## Escherichia coli ascG (HTH-type transcriptional regulator AscG)

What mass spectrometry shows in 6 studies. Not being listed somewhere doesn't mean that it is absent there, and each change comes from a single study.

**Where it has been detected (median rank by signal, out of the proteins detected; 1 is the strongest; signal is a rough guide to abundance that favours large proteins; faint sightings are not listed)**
• cultured cells [#1400 of 2400 (4 studies, 1100 to 1600)]
• cultured cells (Escherichia coli with Escherichia virus T7) [#1500 of 2700 (1 study)]

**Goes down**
• editing-deficient IleRS vs wild-type IleRS, both with clpB deletion and valine added, in Escherichia coli K-12 cells: 2.1x (n=4)
• editing-deficient IleRS vs wild-type IleRS, both with clpB deletion and norvaline added, in Escherichia coli K-12 cells: 2.2x (n=4)
• valine added vs no addition, editing-deficient IleRS with clpB deletion, in Escherichia coli K-12 cells: 2.2x (n=4)
• norvaline added vs no addition, editing-deficient IleRS with clpB deletion, in Escherichia coli K-12 cells: 1.7x (n=4); this study has 2 more such comparisons